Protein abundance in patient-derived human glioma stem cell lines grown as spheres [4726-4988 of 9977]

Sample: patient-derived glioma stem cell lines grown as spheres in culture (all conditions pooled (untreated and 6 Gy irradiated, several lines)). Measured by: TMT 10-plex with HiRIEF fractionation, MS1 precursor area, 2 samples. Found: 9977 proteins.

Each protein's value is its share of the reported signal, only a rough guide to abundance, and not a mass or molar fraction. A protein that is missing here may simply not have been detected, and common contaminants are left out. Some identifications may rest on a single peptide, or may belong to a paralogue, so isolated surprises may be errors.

rank	gene	name	abundance (ppm)	found in
4726	VPS13D	Intermembrane lipid transfer protein VPS13D	26	2/2
4727	COQ5	2-methoxy-6-polyprenyl-1,4-benzoquinol methylase, mitochondrial	26	2/2
4728	TEX2	Testis-expressed protein 2	26	2/2
4729	SH3D19	SH3 domain-containing protein 19	26	2/2
4730	RASA4	Ras GTPase-activating protein 4	26	2/2
4731	EHHADH	Peroxisomal bifunctional enzyme	26	1/2
4732	DIP2C	Disco-interacting protein 2 homolog C	26	2/2
4733	NFYC	Nuclear transcription factor Y subunit gamma	26	2/2
4734	SLC26A2	Sulfate transporter	26	2/2
4735	DUS3L	tRNA-dihydrouridine(47) synthase [NAD(P)(+)]-like	26	2/2
4736	C2orf69	Mitochondrial protein C2orf69	26	2/2
4737	TRMU	Mitochondrial tRNA-specific 2-thiouridylase 1	26	2/2
4738	PTPN2	Tyrosine-protein phosphatase non-receptor type 2	26	2/2
4739	ARMCX5	Armadillo repeat-containing X-linked protein 5	26	2/2
4740	BRSK2	Serine/threonine-protein kinase BRSK2	26	2/2
4741	EVI5	Ecotropic viral integration site 5 protein homolog	26	2/2
4742	NUDT11	Diphosphoinositol polyphosphate phosphohydrolase 3-beta	26	2/2
4743	TBC1D20	TBC1 domain family member 20	26	2/2
4744	BABAM1	BRISC and BRCA1-A complex member 1	26	2/2
4745	NOMO1	BOS complex subunit NOMO1	26	2/2
4746	WDR55	WD repeat-containing protein 55	26	2/2
4747	ATAD2B	ATPase family AAA domain-containing protein 2B	26	2/2
4748	AGAP3	Arf-GAP with GTPase, ANK repeat and PH domain-containing protein 3	26	2/2
4749	SAA1	Serum amyloid A-1 protein	26	1/2
4750	PPP1R1B	Protein phosphatase 1 regulatory subunit 1B	26	1/2
4751	THG1L	Probable tRNA(His) guanylyltransferase	26	2/2
4752	CDKN1A	Cyclin-dependent kinase inhibitor 1	26	2/2
4753	ZWILCH	Protein zwilch homolog	26	2/2
4754	BECN1	Beclin-1	26	2/2
4755	SMTN	Smoothelin	26	2/2
4756	IRS2	Insulin receptor substrate 2	26	2/2
4757	PSMD10	26S proteasome non-ATPase regulatory subunit 10	26	2/2
4758	ERAP1	Endoplasmic reticulum aminopeptidase 1	26	2/2
4759	CDO1	Cysteine dioxygenase type 1	26	1/2
4760	RBM42	RNA-binding protein 42	26	2/2
4761	POLR3F	DNA-directed RNA polymerase III subunit RPC6	26	2/2
4762	FIBP	Acidic fibroblast growth factor intracellular-binding protein	26	2/2
4763	ECHDC2	Enoyl-CoA hydratase domain-containing protein 2, mitochondrial	26	1/2
4764	DTL	Denticleless protein homolog	26	2/2
4765	NBR1	Next to BRCA1 gene 1 protein	26	2/2
4766	PALM	Paralemmin-1	26	2/2
4767	CCP110	Centriolar coiled-coil protein of 110 kDa	26	2/2
4768	ACOT1	Acyl-coenzyme A thioesterase 1	25	2/2
4769	RRP15	RRP15-like protein	25	2/2
4770	PLCG1	1-phosphatidylinositol 4,5-bisphosphate phosphodiesterase gamma-1	25	2/2
4771	LAMTOR1	Ragulator complex protein LAMTOR1	25	2/2
4772	CAMLG	Guided entry of tail-anchored proteins factor CAMLG	25	2/2
4773	NFKB2	Nuclear factor NF-kappa-B p100 subunit	25	2/2
4774	ZNF579	Zinc finger protein 579	25	2/2
4775	LRCH1	Leucine-rich repeat and calponin homology domain-containing protein 1	25	2/2
4776	PADI2	Protein-arginine deiminase type-2	25	2/2
4777	CDK7	Cyclin-dependent kinase 7	25	2/2
4778	BAZ2B	Bromodomain adjacent to zinc finger domain protein 2B	25	2/2
4779	TWSG1	Twisted gastrulation protein homolog 1	25	2/2
4780	CCNYL2	Cyclin-Y-like protein 2	25	2/2
4781	IMP3	U3 small nucleolar ribonucleoprotein protein IMP3	25	2/2
4782	TADA2B	Transcriptional adapter 2-beta	25	2/2
4783	ASAP3	Arf-GAP with SH3 domain, ANK repeat and PH domain-containing protein 3	25	2/2
4784	EIF2AK1	Eukaryotic translation initiation factor 2-alpha kinase 1	25	2/2
4785	REPIN1	DNA-binding protein REPIN1	25	2/2
4786	CLCN7	H(+)/Cl(-) exchange transporter 7	25	2/2
4787	HMG20A	High mobility group protein 20A	25	2/2
4788	MTCL1	Microtubule cross-linking factor 1	25	2/2
4789	ERCC1	DNA excision repair protein ERCC-1	25	2/2
4790	CD74	HLA class II histocompatibility antigen gamma chain	25	2/2
4791	SLC31A1	High affinity copper uptake protein 1	25	2/2
4792	ANKRD52	Serine/threonine-protein phosphatase 6 regulatory ankyrin repeat subunit C	25	2/2
4793	NDUFAF2	NADH dehydrogenase [ubiquinone] 1 alpha subcomplex assembly factor 2	25	2/2
4794	SLC35A1	CMP-sialic acid transporter	25	2/2
4795	NSD2	Histone-lysine N-methyltransferase NSD2	25	2/2
4796	GEMIN8	Gem-associated protein 8	25	2/2
4797	PIGU	GPI-anchor transamidase component PIGU	25	2/2
4798	POMP	Proteasome maturation protein	25	2/2
4799	UGT8	2-hydroxyacylsphingosine 1-beta-galactosyltransferase	25	2/2
4800	C2orf49	Ashwin	25	2/2
4801	MED8	Mediator of RNA polymerase II transcription subunit 8	25	2/2
4802	SNX33	Sorting nexin-33	25	2/2
4803	SEC14L3	SEC14-like protein 3	25	2/2
4804	UPF3B	Regulator of nonsense transcripts 3B	25	2/2
4805	FCHO2	F-BAR domain only protein 2	25	2/2
4806	CELSR2	Cadherin EGF LAG seven-pass G-type receptor 2	25	2/2
4807	CTNNBIP1	Beta-catenin-interacting protein 1	25	2/2
4808	UBAP2L	Ubiquitin-associated protein 2-like	25	2/2
4809	TRAPPC11	Trafficking protein particle complex subunit 11	25	2/2
4810	CYGB	Cytoglobin	25	2/2
4811	LENG1	Leukocyte receptor cluster member 1	25	2/2
4812	MED14	Mediator of RNA polymerase II transcription subunit 14	25	2/2
4813	GPC4	Glypican-4	25	2/2
4814	ECT2	Protein ECT2	25	2/2
4815	MID1	E3 ubiquitin-protein ligase Midline-1	25	2/2
4816	SESN3	Sestrin-3	25	2/2
4817	DISC1	Disrupted in schizophrenia 1 protein	25	2/2
4818	CSTF2T	Cleavage stimulation factor subunit 2 tau variant	25	2/2
4819	GPR155	Lysosomal cholesterol signaling protein	25	2/2
4820	CDK14	Cyclin-dependent kinase 14	25	2/2
4821	CHURC1	Protein Churchill	25	2/2
4822	KHK	Ketohexokinase	25	1/2
4823	MSTO1	Protein misato homolog 1	25	2/2
4824	PHYHIPL	Phytanoyl-CoA hydroxylase-interacting protein-like	25	2/2
4825	TUBGCP5	Gamma-tubulin complex component 5	25	2/2
4826	IPO13	Importin-13	25	2/2
4827	COQ7	NADPH-dependent 3-demethoxyubiquinone 3-hydroxylase, mitochondrial	25	2/2
4828	REV1	DNA repair protein REV1	25	2/2
4829	TMEM259	Membralin	25	2/2
4830	MGAT1	Alpha-1,3-mannosyl-glycoprotein 2-beta-N-acetylglucosaminyltransferase	25	2/2
4831	NOP9	Nucleolar protein 9	25	2/2
4832	UBE2E2	Ubiquitin-conjugating enzyme E2 E2	25	1/2
4833	STK11	Serine/threonine-protein kinase STK11	25	2/2
4834	PPP2R5A	Serine/threonine-protein phosphatase 2A 56 kDa regulatory subunit alpha isoform	25	2/2
4835	SDHAF2	Succinate dehydrogenase assembly factor 2, mitochondrial	25	2/2
4836	TMOD1	Tropomodulin-1	25	2/2
4837	CRABP1	Cellular retinoic acid-binding protein 1	25	2/2
4838	PAN2	PAN2-PAN3 deadenylation complex catalytic subunit PAN2	25	2/2
4839	TRAPPC14	Trafficking protein particle complex subunit 14	25	2/2
4840	TNFRSF10B	Tumor necrosis factor receptor superfamily member 10B	25	2/2
4841	EHBP1L1	EH domain-binding protein 1-like protein 1	25	2/2
4842	ARID4A	AT-rich interactive domain-containing protein 4A	25	2/2
4843	CHD6	Chromodomain-helicase-DNA-binding protein 6	25	2/2
4844	C3orf38	Uncharacterized protein C3orf38	25	2/2
4845	GMPR	GMP reductase 1	25	2/2
4846	ERCC2	General transcription and DNA repair factor IIH helicase subunit XPD	25	2/2
4847	VAMP7	Vesicle-associated membrane protein 7	25	2/2
4848	AMACR	Alpha-methylacyl-CoA racemase	25	2/2
4849	FN3K	Fructosamine-3-kinase	25	2/2
4850	GALE	UDP-glucose 4-epimerase	25	2/2
4851	RAB11A	Ras-related protein Rab-11A	25	2/2
4852	TRAPPC5	Trafficking protein particle complex subunit 5	25	2/2
4853	SNF8	Vacuolar-sorting protein SNF8	25	2/2
4854	ROBO1	Roundabout homolog 1	25	2/2
4855	CAMK1	Calcium/calmodulin-dependent protein kinase type 1	25	2/2
4856	ZFPL1	Zinc finger protein-like 1	25	1/2
4857	NDUFA11	NADH dehydrogenase [ubiquinone] 1 alpha subcomplex subunit 11	25	2/2
4858	AKT2	RAC-beta serine/threonine-protein kinase	25	2/2
4859	QTRT2	Queuine tRNA-ribosyltransferase accessory subunit 2	25	2/2
4860	PRAG1	Inactive tyrosine-protein kinase PRAG1	25	2/2
4861	URB1	Nucleolar pre-ribosomal-associated protein 1	25	2/2
4862	ENOSF1	Mitochondrial enolase superfamily member 1	25	2/2
4863	RFX1	MHC class II regulatory factor RFX1	25	2/2
4864	HSD17B7	3-keto-steroid reductase/17-beta-hydroxysteroid dehydrogenase 7	25	2/2
4865	PEX2	Peroxisome biogenesis factor 2	25	2/2
4866	ZNF644	Zinc finger protein 644	25	2/2
4867	CP	Ceruloplasmin	25	1/2
4868	INO80	Chromatin-remodeling ATPase INO80	25	2/2
4869	NMI	N-myc-interactor	25	2/2
4870	DDX59	Probable ATP-dependent RNA helicase DDX59	25	2/2
4871	SNAPC4	snRNA-activating protein complex subunit 4	25	2/2
4872	RIOX2	Ribosomal oxygenase 2	24	2/2
4873	NFYB	Nuclear transcription factor Y subunit beta	24	2/2
4874	CRYL1	Lambda-crystallin homolog	24	2/2
4875	DYNC2I1	Cytoplasmic dynein 2 intermediate chain 1	24	2/2
4876	SMYD2	N-lysine methyltransferase SMYD2	24	2/2
4877	TLE4	Transducin-like enhancer protein 4	24	2/2
4878	ACAP2	Arf-GAP with coiled-coil, ANK repeat and PH domain-containing protein 2	24	2/2
4879	MED16	Mediator of RNA polymerase II transcription subunit 16	24	2/2
4880	C5orf22	UPF0489 protein C5orf22	24	2/2
4881	MARF1	Meiosis regulator and mRNA stability factor 1	24	2/2
4882	NSMCE3	Non-structural maintenance of chromosomes element 3 homolog	24	2/2
4883	UHRF2	E3 ubiquitin-protein ligase UHRF2	24	2/2
4884	UTP25	U3 small nucleolar RNA-associated protein 25 homolog	24	2/2
4885	LGALSL	Galectin-related protein	24	2/2
4886	SALL2	Sal-like protein 2	24	2/2
4887	CACTIN	Splicing factor Cactin	24	2/2
4888	UBR3	E3 ubiquitin-protein ligase UBR3	24	2/2
4889	LRBA	Lipopolysaccharide-responsive and beige-like anchor protein	24	2/2
4890	USF2	Upstream stimulatory factor 2	24	2/2
4891	NUDT19	Acyl-coenzyme A diphosphatase NUDT19	24	2/2
4892	USP36	Ubiquitin carboxyl-terminal hydrolase 36	24	2/2
4893	PDCD2	Programmed cell death protein 2	24	2/2
4894	LTV1	Protein LTV1 homolog	24	2/2
4895	DAXX	Death domain-associated protein 6	24	2/2
4896	MAGI1	Membrane-associated guanylate kinase, WW and PDZ domain-containing protein 1	24	2/2
4897	IGSF8	Immunoglobulin superfamily member 8	24	2/2
4898	CNNM3	Metal transporter CNNM3	24	2/2
4899	CHCHD4	Mitochondrial intermembrane space import and assembly protein 40	24	2/2
4900	SPRTN	DNA-dependent metalloprotease SPRTN	24	2/2
4901	VHL	von Hippel-Lindau disease tumor suppressor	24	2/2
4902	PRKAR1B	cAMP-dependent protein kinase type I-beta regulatory subunit	24	2/2
4903	ATP11C	Phospholipid-transporting ATPase IG	24	2/2
4904	IFT57	Intraflagellar transport protein 57 homolog	24	2/2
4905	ARAF	Serine/threonine-protein kinase A-Raf	24	2/2
4906	BABAM2	BRISC and BRCA1-A complex member 2	24	2/2
4907	CNOT9	CCR4-NOT transcription complex subunit 9	24	2/2
4908	MKLN1	Muskelin	24	2/2
4909	GNB1	Guanine nucleotide-binding protein G(I)/G(S)/G(T) subunit beta-1	24	1/2
4910	TBC1D5	TBC1 domain family member 5	24	2/2
4911	SEPTIN6	Septin-6	24	2/2
4912	POLB	DNA polymerase beta	24	2/2
4913	ATP12A	Potassium-transporting ATPase alpha chain 2	24	2/2
4914	SASS6	Spindle assembly abnormal protein 6 homolog	24	2/2
4915	THAP12	52 kDa repressor of the inhibitor of the protein kinase	24	2/2
4916	PDK2	[Pyruvate dehydrogenase (acetyl-transferring)] kinase isozyme 2, mitochondrial	24	2/2
4917	TAF2	Transcription initiation factor TFIID subunit 2	24	2/2
4918	APAF1	Apoptotic protease-activating factor 1	24	2/2
4919	FKTN	Ribitol-5-phosphate transferase FKTN	24	2/2
4920	SLC25A17	Peroxisomal membrane protein PMP34	24	2/2
4921	ACBD6	Acyl-CoA-binding domain-containing protein 6	24	2/2
4922	MEST	Mesoderm-specific transcript homolog protein	24	2/2
4923	PQBP1	Polyglutamine-binding protein 1	24	2/2
4924	RPP14	Ribonuclease P protein subunit p14	24	2/2
4925	ATRAID	All-trans retinoic acid-induced differentiation factor	24	1/2
4926	NOL12	Nucleolar protein 12	24	2/2
4927	RRP7A	Ribosomal RNA-processing protein 7 homolog A	24	2/2
4928	TRIP12	E3 ubiquitin-protein ligase TRIP12	24	2/2
4929	CNTRL	Centriolin	24	2/2
4930	IGF2BP1	Insulin-like growth factor 2 mRNA-binding protein 1	24	2/2
4931	NAA20	N-alpha-acetyltransferase 20	24	2/2
4932	INA	Alpha-internexin	24	2/2
4933	ZNRD2	Protein ZNRD2	24	2/2
4934	SUPT20H	Transcription factor SPT20 homolog	24	2/2
4935	UBR2	E3 ubiquitin-protein ligase UBR2	24	2/2
4936	NUDT4B	Diphosphoinositol polyphosphate phosphohydrolase NUDT4B	24	2/2
4937	RASA3	Ras GTPase-activating protein 3	24	2/2
4938	NUB1	NEDD8 ultimate buster 1	24	2/2
4939	MAP3K4	Mitogen-activated protein kinase kinase kinase 4	24	2/2
4940	SNX7	Sorting nexin-7	24	2/2
4941	DDX60	Probable ATP-dependent RNA helicase DDX60	24	2/2
4942	ATG12	Ubiquitin-like protein ATG12	24	2/2
4943	ZNF513	Zinc finger protein 513	24	1/2
4944	RB1CC1	RB1-inducible coiled-coil protein 1	24	2/2
4945	CAB39L	Calcium-binding protein 39-like	24	2/2
4946	JUN	Transcription factor Jun	24	2/2
4947	MLST8	Target of rapamycin complex subunit LST8	24	2/2
4948	TPRKB	EKC/KEOPS complex subunit TPRKB	24	2/2
4949	CTBS	Di-N-acetylchitobiase	24	2/2
4950	POU3F2	POU domain, class 3, transcription factor 2	24	2/2
4951	RSRC2	Arginine/serine-rich coiled-coil protein 2	24	2/2
4952	STX17	Syntaxin-17	24	2/2
4953	SC5D	Lathosterol oxidase	24	2/2
4954	TSEN34	tRNA-splicing endonuclease subunit Sen34	24	2/2
4955	KLHL7	Kelch-like protein 7	24	2/2
4956	MCAT	Malonyl-CoA-acyl carrier protein transacylase, mitochondrial	24	2/2
4957	ATG5	Autophagy protein 5	24	2/2
4958	COLEC12	Collectin-12	23	2/2
4959	PUM2	Pumilio homolog 2	23	2/2
4960	SOX2	Transcription factor SOX-2	23	2/2
4961	SLC35E1	Solute carrier family 35 member E1	23	2/2
4962	TIGD1	Tigger transposable element-derived protein 1	23	2/2
4963	BIRC5	Baculoviral IAP repeat-containing protein 5	23	2/2
4964	NUMB	Protein numb homolog	23	2/2
4965	CNOT8	CCR4-NOT transcription complex subunit 8	23	2/2
4966	BLOC1S1	Biogenesis of lysosome-related organelles complex 1 subunit 1	23	2/2
4967	RAP1GDS1	Rap1 GTPase-GDP dissociation stimulator 1	23	2/2
4968	CRYAB	Alpha-crystallin B chain	23	2/2
4969	GINS4	DNA replication complex GINS protein SLD5	23	2/2
4970	RANGRF	Ran guanine nucleotide release factor	23	2/2
4971	TRAPPC12	Trafficking protein particle complex subunit 12	23	2/2
4972	TRIM36	E3 ubiquitin-protein ligase TRIM36	23	2/2
4973	UBL7	Ubiquitin-like protein 7	23	2/2
4974	ATP2C1	Calcium-transporting ATPase type 2C member 1	23	2/2
4975	SUFU	Suppressor of fused homolog	23	2/2
4976	WLS	Protein wntless homolog	23	2/2
4977	IFIT1	Antiviral innate immune response effector IFIT1	23	2/2
4978	MIS12	Protein MIS12 homolog	23	2/2
4979	TAF10	Transcription initiation factor TFIID subunit 10	23	2/2
4980	UBP1	Upstream-binding protein 1	23	2/2
4981	PCIF1	mRNA (2'-O-methyladenosine-N(6)-)-methyltransferase	23	2/2
4982	LIN52	Protein lin-52 homolog	23	2/2
4983	TMEM181	Transmembrane protein 181	23	2/2
4984	CAND2	Cullin-associated NEDD8-dissociated protein 2	23	2/2
4985	LRWD1	Leucine-rich repeat and WD repeat-containing protein 1	23	2/2
4986	MOB2	MOB kinase activator 2	23	2/2
4987	LDB1	LIM domain-binding protein 1	23	2/2
4988	ARHGAP26	Rho GTPase-activating protein 26	23	2/2